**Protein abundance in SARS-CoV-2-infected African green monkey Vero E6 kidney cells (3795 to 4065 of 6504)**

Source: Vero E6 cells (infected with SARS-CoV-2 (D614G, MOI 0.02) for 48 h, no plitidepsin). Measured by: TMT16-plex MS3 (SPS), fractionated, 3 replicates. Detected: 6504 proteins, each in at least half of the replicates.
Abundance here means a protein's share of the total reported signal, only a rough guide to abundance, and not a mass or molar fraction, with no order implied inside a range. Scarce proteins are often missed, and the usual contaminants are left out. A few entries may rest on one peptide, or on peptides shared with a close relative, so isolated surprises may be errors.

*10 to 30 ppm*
Symbol	Protein	Organism
AAMDC	Mth938 domain-containing protein	Homo sapiens
ABCA3	Phospholipid-transporting ATPase ABCA3	Homo sapiens
ABRAXAS1	BRCA1-A complex subunit Abraxas 1	Homo sapiens
AGO1	Protein argonaute-1	Homo sapiens
AKAP10	A-kinase anchor protein 10, mitochondrial	Homo sapiens
ALAD	Delta-aminolevulinic acid dehydratase	Macaca fascicularis
ALB	Albumin	Pongo abelii
ANKH	Mineralization regulator ANKH	Homo sapiens
ANKS6	Ankyrin repeat and SAM domain-containing protein 6	Homo sapiens
APC	Adenomatous polyposis coli protein	Homo sapiens
APLP2	Amyloid beta precursor like protein 2	Homo sapiens
APOA1	Apolipoprotein A-I	Carlito syrichta
ARHGEF40	Rho guanine nucleotide exchange factor 40	Homo sapiens
ARID4A	AT-rich interactive domain-containing protein 4A	Homo sapiens
ATP13A3	Polyamine-transporting ATPase 13A3	Homo sapiens
B3GAT3	Galactosylgalactosylxylosylprotein 3-beta-glucuronosyltransferase 3	Homo sapiens
BBS4	BBSome complex member BBS4	Homo sapiens
BCL2L13	Bcl-2-like protein 13	Homo sapiens
BID	BH3-interacting domain death agonist	Homo sapiens
BOLA2	BolA-like protein 2	Homo sapiens
BOLA3	BolA-like protein 3	Homo sapiens
BRAT1	Integrator complex assembly factor BRAT1	Homo sapiens
BRI3BP	BRI3-binding protein	Homo sapiens
BUD31	Protein BUD31 homolog	Homo sapiens
CACUL1	CDK2-associated and cullin domain-containing protein 1	Homo sapiens
CCNK	Cyclin-K	Homo sapiens
CD2BP2	CD2 antigen cytoplasmic tail-binding protein 2	Homo sapiens
CDC45	Cell division control protein 45 homolog	Homo sapiens
CDK5RAP3	CDK5 regulatory subunit-associated protein 3	Homo sapiens
CEP350	Centrosome-associated protein 350	Homo sapiens
CLPTM1L	Lipid scramblase CLPTM1L	Homo sapiens
CNNM3	Metal transporter CNNM3	Homo sapiens
COL4A2	Collagen alpha-2(IV) chain	Homo sapiens
CORO1A	Coronin-1A	Homo sapiens
COX19	Cytochrome c oxidase assembly protein COX19	Homo sapiens
CRIP1	Cysteine-rich protein 1	Homo sapiens
CYC1	Cytochrome c1, heme protein, mitochondrial	Homo sapiens
DCAF6	DDB1- and CUL4-associated factor 6	Homo sapiens
DCBLD2	Discoidin, CUB and LCCL domain-containing protein 2	Homo sapiens
DDHD2	Triacylglycerol hydrolase DDHD2	Homo sapiens
DDX51	ATP-dependent RNA helicase DDX51	Homo sapiens
DGUOK	Deoxyguanosine kinase, mitochondrial	Homo sapiens
DHCR7	7-dehydrocholesterol reductase	Homo sapiens
DHRS7B	Dehydrogenase/reductase SDR family member 7B	Homo sapiens
DNAJB12	DnaJ homolog subfamily B member 12	Homo sapiens
DPM1	Dolichol-phosphate mannosyltransferase subunit 1	Homo sapiens
DTNBP1	Dysbindin	Homo sapiens
DVL3	Segment polarity protein dishevelled homolog DVL-3	Homo sapiens
DYM	Dymeclin	Homo sapiens
EHD3	EH domain-containing protein 3	Homo sapiens
EIF4ENIF1	Eukaryotic translation initiation factor 4E transporter	Homo sapiens
ELF1	ETS-related transcription factor Elf-1	Homo sapiens
ENOPH1	Enolase-phosphatase E1	Homo sapiens
EPB41L4A	Band 4.1-like protein 4A	Homo sapiens
FADS3	Fatty acid desaturase 3	Homo sapiens
FAM114A1	Protein NOXP20	Homo sapiens
FAM120B	Constitutive coactivator of peroxisome proliferator-activated receptor gamma	Homo sapiens
FANCD2	Fanconi anemia group D2 protein	Homo sapiens
FBXO38	F-box only protein 38	Homo sapiens
FBXW11	F-box/WD repeat-containing protein 11	Homo sapiens
FDX2	Ferredoxin-2, mitochondrial	Homo sapiens
FEN1	Flap endonuclease 1	Homo sapiens
FIBP	Acidic fibroblast growth factor intracellular-binding protein	Chlorocebus sabaeus
FNBP4	Formin-binding protein 4	Homo sapiens
FOSL2	Fos-related antigen 2	Homo sapiens
FTCD	Formimidoyltransferase-cyclodeaminase	Homo sapiens
GALM	Galactose mutarotase	Homo sapiens
GALNT12	Polypeptide N-acetylgalactosaminyltransferase 12	Homo sapiens
GDPD1	Lysophospholipase D GDPD1	Homo sapiens
GMFB	Glia maturation factor beta	Homo sapiens
GNAQ	Guanine nucleotide-binding protein G(q) subunit alpha	Homo sapiens
GOLGA1	Golgin subfamily A member 1	Homo sapiens
GOSR2	Golgi SNAP receptor complex member 2	Homo sapiens
GPAA1	GPI-anchor transamidase component GPAA1	Homo sapiens
GPSM1	G-protein-signaling modulator 1	Homo sapiens
GTF2F1	General transcription factor IIF subunit 1	Homo sapiens
GTF3C5	General transcription factor 3C polypeptide 5	Homo sapiens
GYG1	Glycogenin-1	Homo sapiens
H1-1	Histone H1.1	Homo sapiens
HAUS1	HAUS augmin-like complex subunit 1	Homo sapiens
HDAC5	Histone deacetylase 5	Homo sapiens
HEXA	Beta-hexosaminidase subunit alpha	Pongo abelii
HIF1AN	Hypoxia-inducible factor 1-alpha inhibitor	Homo sapiens
HIKESHI	Protein Hikeshi	Homo sapiens
HLCS	Biotin--protein ligase	Homo sapiens
HOGA1	4-hydroxy-2-oxoglutarate aldolase, mitochondrial	Homo sapiens
HOMER1	Homer protein homolog 1	Homo sapiens
HPF1	Histone PARylation factor 1	Homo sapiens
HSCB	Iron-sulfur cluster co-chaperone protein HscB	Homo sapiens
HYCC1	Hyccin	Homo sapiens
IGF1R	Insulin-like growth factor 1 receptor	Homo sapiens
ILVBL	2-hydroxyacyl-CoA lyase 2	Homo sapiens
IMP3	U3 small nucleolar ribonucleoprotein protein IMP3	Homo sapiens
IMPA2	Inositol monophosphatase 2	Homo sapiens
INTS7	Integrator complex subunit 7	Homo sapiens
IQCJ-SCHIP1/SCHIP1	IQCJ-SCHIP1 readthrough transcript protein	Homo sapiens
IRF2	Interferon regulatory factor 2	Homo sapiens
ITPR2	Inositol 1,4,5-trisphosphate-gated calcium channel ITPR2	Homo sapiens
JAGN1	Protein jagunal homolog 1	Homo sapiens
JPT1	Jupiter microtubule associated homolog 1	Homo sapiens
KANSL3	KAT8 regulatory NSL complex subunit 3	Homo sapiens
KDM5A	Lysine-specific demethylase 5A	Homo sapiens
KEAP1	Kelch-like ECH-associated protein 1	Homo sapiens
KIAA0513	Uncharacterized protein KIAA0513	Homo sapiens
KIF20A	Kinesin-like protein KIF20A	Homo sapiens
KLHDC4	Kelch domain-containing protein 4	Homo sapiens
KLHL22	Kelch-like protein 22	Homo sapiens
KMT2D	Histone-lysine N-methyltransferase 2D	Homo sapiens
KPNA3	Importin subunit alpha-4	Homo sapiens
KPNA6	Importin subunit alpha-7	Homo sapiens
LSM3	U6 snRNA-associated Sm-like protein LSm3	Homo sapiens
LTBP3	Latent-transforming growth factor beta-binding protein 3	Homo sapiens
MAEA	E3 ubiquitin-protein transferase MAEA	Homo sapiens
MAK16	Protein MAK16 homolog	Homo sapiens
MBLAC2	Acyl-coenzyme A thioesterase MBLAC2	Homo sapiens
MBOAT7	Membrane-bound acylglycerophosphatidylinositol O-acyltransferase MBOAT7	Homo sapiens
MCRS1	Microspherule protein 1	Homo sapiens
METTL17	Ribosome assembly protein METTL17, mitochondrial	Homo sapiens
MITF	Microphthalmia-associated transcription factor	Homo sapiens
MLLT1	Protein ENL	Homo sapiens
MND1	Meiotic nuclear division protein 1 homolog	Homo sapiens
MPP1	55 kDa erythrocyte membrane protein	Homo sapiens
MRM2	rRNA methyltransferase 2, mitochondrial	Homo sapiens
MRPL19	Large ribosomal subunit protein bL19m	Homo sapiens
MRPL41	Large ribosomal subunit protein mL41	Homo sapiens
MRPS16	Small ribosomal subunit protein bS16m	Homo sapiens
MRPS2	Small ribosomal subunit protein uS2m	Homo sapiens
MTCL2	Microtubule cross-linking factor 2	Homo sapiens
MTERF3	Transcription termination factor 3, mitochondrial	Homo sapiens
MTG1	Mitochondrial ribosome-associated GTPase 1	Homo sapiens
MTG2	Mitochondrial ribosome-associated GTPase 2	Pongo abelii
MTM1	Myotubularin	Homo sapiens
MTMR3	Phosphatidylinositol-3,5-bisphosphate 3-phosphatase MTMR3	Homo sapiens
MYLK	Myosin light chain kinase, smooth muscle	Homo sapiens
MYO19	Unconventional myosin-XIX	Homo sapiens
NAA20	N-alpha-acetyltransferase 20	Homo sapiens
NACC1	Nucleus accumbens-associated protein 1	Homo sapiens
NADK	NAD kinase	Homo sapiens
NARS1	Asparagine--tRNA ligase, cytoplasmic	Macaca fascicularis
NCAPD3	Condensin-2 complex subunit D3	Homo sapiens
NDST1	Bifunctional heparan sulfate N-deacetylase/N-sulfotransferase 1	Homo sapiens
NDUFS6	NADH dehydrogenase [ubiquinone] iron-sulfur protein 6, mitochondrial	Macaca fascicularis
NEK7	Serine/threonine-protein kinase Nek7	Homo sapiens
NFKBIE	NF-kappa-B inhibitor epsilon	Homo sapiens
NMNAT3	Nicotinamide/nicotinic acid mononucleotide adenylyltransferase 3	Homo sapiens
NOC4L	Nucleolar complex protein 4 homolog	Homo sapiens
NR2C2	Nuclear receptor subfamily 2 group C member 2	Homo sapiens
NRBP1	Nuclear receptor-binding protein	Homo sapiens
NTMT1	N-terminal Xaa-Pro-Lys N-methyltransferase 1	Homo sapiens
NUCKS1	Nuclear ubiquitous casein and cyclin-dependent kinase substrate 1	Homo sapiens
NUDT1	Oxidized purine nucleoside triphosphate hydrolase	Homo sapiens
NUDT3	Diphosphoinositol polyphosphate phosphohydrolase 1	Homo sapiens
NUF2	Kinetochore protein Nuf2	Homo sapiens
OCIAD1	OCIA domain-containing protein 1	Homo sapiens
OPTN	Optineurin	Macaca mulatta
OSGEP	tRNA N6-adenosine threonylcarbamoyltransferase	Homo sapiens
PAFAH2	Platelet-activating factor acetylhydrolase 2, cytoplasmic	Homo sapiens
PALLD	Palladin	Homo sapiens
PAN2	PAN2-PAN3 deadenylation complex catalytic subunit PAN2	Homo sapiens
PCIF1	mRNA (2'-O-methyladenosine-N(6)-)-methyltransferase	Homo sapiens
PDE8A	High affinity cAMP-specific and IBMX-insensitive 3',5'-cyclic phosphodiesterase 8A	Homo sapiens
PDIA3	Protein disulfide-isomerase A3	Papio hamadryas
PEX6	Peroxisomal ATPase PEX6	Homo sapiens
PIKFYVE	1-phosphatidylinositol 3-phosphate 5-kinase	Homo sapiens
PINX1	PIN2/TERF1-interacting telomerase inhibitor 1	Homo sapiens
PLAAT3	Phospholipase A and acyltransferase 3	Homo sapiens
POLA2	DNA polymerase alpha subunit B	Homo sapiens
PPIL2	RING-type E3 ubiquitin-protein ligase PPIL2	Homo sapiens
PPOX	Protoporphyrinogen oxidase	Homo sapiens
PPP3R1	Calcineurin subunit B type 1	Homo sapiens
PRKAG2	5'-AMP-activated protein kinase subunit gamma-2	Homo sapiens
PRPF40B	Pre-mRNA-processing factor 40 homolog B	Homo sapiens
PTCD3	Small ribosomal subunit protein mS39	Homo sapiens
PTGR3	Prostaglandin reductase 3	Homo sapiens
PYCR1	Pyrroline-5-carboxylate reductase 1, mitochondrial	Homo sapiens
QTRT2	Queuine tRNA-ribosyltransferase accessory subunit 2	Pongo abelii
RAB5A	Ras-related protein Rab-5A	Homo sapiens
RAF1	RAF proto-oncogene serine/threonine-protein kinase	Homo sapiens
RALBP1	RalA-binding protein 1	Homo sapiens
RAPGEF6	Rap guanine nucleotide exchange factor 6	Homo sapiens
RASA3	Ras GTPase-activating protein 3	Homo sapiens
RAVER1	Ribonucleoprotein PTB-binding 1	Homo sapiens
RBCK1	RanBP-type and C3HC4-type zinc finger-containing protein 1	Homo sapiens
RCC1L	RCC1-like G exchanging factor-like protein	Homo sapiens
RERE	Arginine-glutamic acid dipeptide repeats protein	Homo sapiens
RFTN1	Raftlin	Homo sapiens
RFX5	DNA-binding protein RFX5	Homo sapiens
RHOT1	Mitochondrial Rho GTPase 1	Homo sapiens
RNF114	E3 ubiquitin-protein ligase RNF114	Homo sapiens
RNF2	E3 ubiquitin-protein ligase RING2	Homo sapiens
RNPC3	RNA-binding region-containing protein 3	Homo sapiens
RPF1	Ribosome production factor 1	Homo sapiens
RRAGC	Ras-related GTP-binding protein C	Homo sapiens
RRM2B	Ribonucleoside-diphosphate reductase subunit M2 B	Macaca fascicularis
RSBN1	Lysine-specific demethylase 9	Homo sapiens
RXRA	Retinoic acid receptor RXR-alpha	Homo sapiens
SAR1A	Small COPII coat GTPase SAR1A	Homo sapiens
SDHAF4	Succinate dehydrogenase assembly factor 4, mitochondrial	Homo sapiens
SEC61B	Protein transport protein Sec61 subunit beta	Homo sapiens
SEPHS1	Selenide, water dikinase 1	Homo sapiens
SERPINB8	Serpin B8	Homo sapiens
SET	Protein SET	Homo sapiens
SF3B6	Splicing factor 3B subunit 6	Homo sapiens
SH3BP5L	SH3 domain-binding protein 5-like	Homo sapiens
SH3RF1	E3 ubiquitin-protein ligase SH3RF1	Pongo abelii
SLC30A6	Zinc transporter 6	Homo sapiens
SLC30A9	Proton-coupled zinc antiporter SLC30A9, mitochondrial	Homo sapiens
SLC35A4	SLC35A4 upstream open reading frame protein	Homo sapiens
SLC39A6	Zinc transporter ZIP6	Homo sapiens
SLC44A2	Choline transporter-like protein 2	Homo sapiens
SLC6A6	Sodium- and chloride-dependent taurine transporter	Homo sapiens
SNX30	Sorting nexin-30	Homo sapiens
SPIN1	Spindlin-1	Homo sapiens
SPRY2	Protein sprouty homolog 2	Chlorocebus sabaeus
SRSF4	Serine/arginine-rich splicing factor 4	Homo sapiens
SSNA1	Microtubule nucleation factor SSNA1	Homo sapiens
STX5	Syntaxin-5	Homo sapiens
SZRD1	SUZ RNA-binding domain-containing	Homo sapiens
SZT2	KICSTOR complex protein SZT2	Homo sapiens
TACC3	Transforming acidic coiled-coil-containing protein 3	Homo sapiens
TADA3	Transcriptional adapter 3	Homo sapiens
TAF9	Transcription initiation factor TFIID subunit 9	Homo sapiens
TAGLN	Transgelin	Homo sapiens
TBC1D10A	TBC1 domain family member 10A	Homo sapiens
TBCE	Tubulin-specific chaperone E	Homo sapiens
TDRD3	Tudor domain-containing protein 3	Homo sapiens
TIMELESS	Protein timeless homolog	Homo sapiens
TIMM13	Mitochondrial import inner membrane translocase subunit Tim13	Homo sapiens
TLR3	Toll-like receptor 3	Homo sapiens
TM9SF1	Transmembrane 9 superfamily member 1	Homo sapiens
TMEM120A	Transmembrane protein 120A	Homo sapiens
TMEM135	Transmembrane protein 135	Homo sapiens
TMEM33	Transmembrane protein 33	Homo sapiens
TMEM70	Transmembrane protein 70, mitochondrial	Homo sapiens
TOMM20	Mitochondrial import receptor subunit TOM20 homolog	Homo sapiens
TOMM34	Mitochondrial import receptor subunit TOM34	Pongo abelii
TOR1AIP1	Torsin-1A-interacting protein 1	Homo sapiens
TOX4	TOX high mobility group box family member 4	Homo sapiens
TPI1	Triosephosphate isomerase	Macaca fascicularis
TRAPPC10	Trafficking protein particle complex subunit 10	Homo sapiens
TRAPPC5	Trafficking protein particle complex subunit 5	Homo sapiens
TRIP6	Thyroid receptor-interacting protein 6	Homo sapiens
TRNAU1AP	tRNA selenocysteine 1-associated protein 1	Homo sapiens
TRPS1	Zinc finger transcription factor Trps1	Homo sapiens
TSPAN6	Tetraspanin-6	Homo sapiens
TSR1	Pre-rRNA-processing protein TSR1 homolog	Homo sapiens
TTI1	TELO2-interacting protein 1 homolog	Homo sapiens
TTL	Tubulin--tyrosine ligase	Homo sapiens
TYK2	Non-receptor tyrosine-protein kinase TYK2	Homo sapiens
UBAP1	Ubiquitin-associated protein 1	Homo sapiens
UGCG	Ceramide glucosyltransferase	Homo sapiens
UNC45A	Protein unc-45 homolog A	Homo sapiens
UQCR10	Cytochrome b-c1 complex subunit 9	Homo sapiens
UQCRB	Cytochrome b-c1 complex subunit 7	Homo sapiens
VPS16	Vacuolar protein sorting-associated protein 16 homolog	Homo sapiens
VPS41	Vacuolar protein sorting-associated protein 41 homolog	Homo sapiens
WDR74	WD repeat-containing protein 74	Homo sapiens
WDR83	WD repeat domain-containing protein 83	Homo sapiens
WDR89	WD repeat-containing protein 89	Pongo abelii
WTAP	Pre-mRNA-splicing regulator WTAP	Homo sapiens
WWP1	NEDD4-like E3 ubiquitin-protein ligase WWP1	Homo sapiens
XXYLT1	Xyloside xylosyltransferase 1	Homo sapiens
YEATS4	YEATS domain-containing protein 4	Homo sapiens
ZFYVE16	Zinc finger FYVE domain-containing protein 16	Homo sapiens
ZMYM2	Zinc finger MYM-type protein 2	Pongo abelii
ZNF148	Zinc finger protein 148	Homo sapiens
ZNF277	Zinc finger protein 277	Homo sapiens
ZNF316	Zinc finger protein 316	Homo sapiens
ZNF384	Zinc finger protein 384	Homo sapiens
ZNF512B	Zinc finger protein 512B	Homo sapiens
ZWILCH	Protein zwilch homolog	Homo sapiens